== Rattus norvegicus Gabarapl2 (Gamma-aminobutyric acid receptor-associated protein-like 2) ==

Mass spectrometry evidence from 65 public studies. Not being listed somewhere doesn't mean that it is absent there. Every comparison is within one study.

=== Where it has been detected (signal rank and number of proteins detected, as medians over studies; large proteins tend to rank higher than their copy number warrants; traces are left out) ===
* kidney tubules — no. 530 of 5900 (1 study)
* glomerulus — no. 730 of 6200 (1 study)
* trigeminal ganglion — no. 700 of 4800 (1 study)
* spinal cord — no. 960 of 5500 (4 studies, 640 to 2200)
* nucleus accumbens — no. 1100 of 5900 (2 studies)
* submandibular gland — no. 1100 of 4700 (1 study)
* medial prefrontal cortex — no. 1100 of 4500 (1 study)
* cultured neuronal cells — no. 1400 of 6300 (1 study)
* brain — no. 980 of 3000 (8 studies, middle half 810 to 1400)
* cerebral cortex — no. 1100 of 3900 (1 study)
* hippocampus — no. 1200 of 4600 (8 studies, middle half 950 to 1400)
* medial amygdala — no. 1300 of 4500 (1 study)
* cerebellum molecular layer — no. 1400 of 5100 (1 study)
* bone marrow mesenchymal stromal cells — no. 1800 of 7300 (1 study)
* cerebellar white matter — no. 1500 of 4900 (1 study)
* thymus — no. 1400 of 3800 (1 study)
* NR8383 cells — no. 1800 of 6000 (1 study)
* neocortex — no. 1400 of 3300 (1 study)
* spinal dorsal horn — no. 1100 of 1700 (1 study)
* atrial cardiomyocytes — no. 1700 of 4400 (1 study)
* frontal cortex — no. 2000 of 5800 (2 studies, 1900 to 2100)
* spleen — no. 1400 of 2600 (1 study)
* PC12 cells — no. 1700 of 3600 (3 studies, 1200 to 2100)
* oligodendrocyte precursor cells — no. 1700 of 3400 (1 study)
* visual cortex — no. 1300 of 1900 (1 study)
* lateral septum — no. 1900 of 3800 (1 study)
* kidney — no. 2700 of 7300 (3 studies, 2300 to 4200)
* lung — no. 2400 of 5100 (3 studies, 1700 to 4500)
* testis — no. 1800 of 2900 (3 studies, 1700 to 2400)
* cortical neurons — no. 2400 of 4700 (1 study)
* liver — no. 2200 of 3500 (6 studies, 1500 to 3400)
* INS-1 832/13 cells — no. 2200 of 3200 (1 study)
* INS-1 cells — no. 2800 of 5000 (1 study)
* heart left ventricle — no. 2500 of 3900 (1 study)
* heart — no. 3000 of 5500 (4 studies, 1300 to 3700)
* neurointermediate lobe of pituitary — no. 3700 of 7400 (2 studies, 3400 to 4000)
* heart primordium — no. 3800 of 7200 (1 study)
* cardiomyocytes — no. 3100 of 4700 (2 studies, 2400 to 3800)
* primitive heart tube — no. 3800 of 7100 (1 study)
* right atrium — no. 3500 of 5700 (1 study)
* left ventricle — no. 3400 of 5400 (1 study)
* right ventricle — no. 3500 of 5300 (1 study)
* left atrium — no. 3600 of 5600 (1 study)
* INS-1E cells — no. 5800 of 10000 (1 study)

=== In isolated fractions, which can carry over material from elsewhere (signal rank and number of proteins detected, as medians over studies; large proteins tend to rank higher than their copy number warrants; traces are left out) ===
* BxPC-3 cells, extracellular vesicles (Homo sapiens with Rattus norvegicus) — no. 250 of 960 (1 study)
* frontal cortex, synaptosomes — no. 1800 of 6700 (1 study)

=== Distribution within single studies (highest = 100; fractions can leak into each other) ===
* brain 100, spleen 21, testis 17, liver 15, down to kidney 9

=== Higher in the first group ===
* 3 days of differentiation vs undifferentiated myoblasts, in membrane-enriched fraction of rat L6 myoblast cell line differentiated into myotubes: 1.4× (n=3)
* 7-day myotubes vs undifferentiated myoblasts, in membrane-enriched fraction of rat L6 myoblast cell line differentiated into myotubes: 3.5× (n=3)
* ATG5 knockout vs wild type, in rat PC12 cells (total cell lysate): 25× (n=3)

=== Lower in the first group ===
* bronchopulmonary dysplasia model with vehicle vs sham, in lungs of neonatal rats: quantified only in Sham (n=6)

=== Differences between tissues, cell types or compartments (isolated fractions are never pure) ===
* defect callus with scaffold vs contralateral bone, non-diabetic rats, 21 days, in femoral bone tissue of rats: 1.6× lower (n=4)
* defect callus with scaffold vs contralateral bone, diabetic rats, 21 days, in femoral bone tissue of rats: 1.3× lower (n=4)
* cytoplasm vs total lysate, in Rattus norvegicus INS-1E cells: 1.6× higher (n=3)
* liver vs brain, in Rattus norvegicus: 6.8× lower (n=8, technical repeats)